Title: Polar metabolites in mouse heart under night-time restricted feeding, collected at ZT11

Male C57BL/6 mice were allowed food only during the dark phase (ZT12–24), their normal active and feeding period, for three weeks. Hearts were taken at ZT11, one hour before lights off, when these mice are near the end of their daily fast. Extracts were profiled by hydrophilic-interaction LC-MS in positive ion mode, which favours small polar and positively charged metabolites such as amino acids, carnitines and choline compounds.

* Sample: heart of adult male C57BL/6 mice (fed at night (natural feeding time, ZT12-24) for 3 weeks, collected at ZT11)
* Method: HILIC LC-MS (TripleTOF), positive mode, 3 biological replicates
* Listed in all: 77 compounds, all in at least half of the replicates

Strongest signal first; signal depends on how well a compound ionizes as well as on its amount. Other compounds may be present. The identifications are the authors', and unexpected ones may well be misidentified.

1. Creatine
2. CAR 2:0
3. Carnitine
4. Nicotinamide
5. Choline
6. Pro-Leu
7. Glycerophosphocholine
8. Betaine
9. AMP
10. Pantothenic acid
11. CAR 3:0
12. Creatinine
13. CAR 4:0;OH
14. Urea
15. CAR 4:0
16. NAD+
17. Adenine
18. Hypoxanthine
19. Alanine
20. Inosine
21. CAR 16:0
22. CAR 14:0
23. Acetylcholine
24. SM 34:1;O2
25. Guanidinopropionic acid
26. IMP
27. Ergothioneine
28. CAR 3:0;DC
29. Dimethylarginine
30. TMAO: found in 2 of 3
31. CAR 18:0
32. CDP-choline
33. CAR 5:0;OH
34. FAD
35. S-Adenosylmethionine
36. 4-Aminobenzoic acid
37. Glutathione disulfide
38. 3-Aminopyridine
39. Citrulline
40. CAR 8:0
41. N-Methyllysine
42. 5'-Methylthioadenosine
43. N6,N6-Dimethyllysine
44. CAR 12:0
45. Leucine
46. CAR 10:0
47. CAR 5:0
48. Anserine
49. Cytidine
50. N1-Methyl-2-pyridone-5-carboxamide
51. beta-Homoserine
52. 3-Pyridylacetic acid
53. gamma-Glutamylleucine
54. Epigallocatechin
55. Isoleucine
56. S-Adenosylhomocysteine
57. 3-Methylhistidine
58. CDP-ethanolamine
59. Methionine
60. Biliverdin
61. N-alpha-Methylhistamine
62. Proline
63. Homoserine
64. UMP
65. N-Monomethylarginine
66. PC(16:0/5:0(CHO))
67. Uridine
68. Tyrosine
69. 1-Methyladenosine
70. N8-Acetylspermidine
71. Serine
72. Hypotaurine
73. Lactitol
74. Riboflavin
75. N-Acetylneuraminic acid
76. 4-Hydroxyquinoline
77. Methionine sulfoxide

Creatine, carnitine and acetylcarnitine lead the list, which fits cardiac muscle's reliance on phosphocreatine buffering and fatty-acid oxidation. A series of short- and long-chain acylcarnitines is detected alongside choline, betaine and glycerophosphocholine.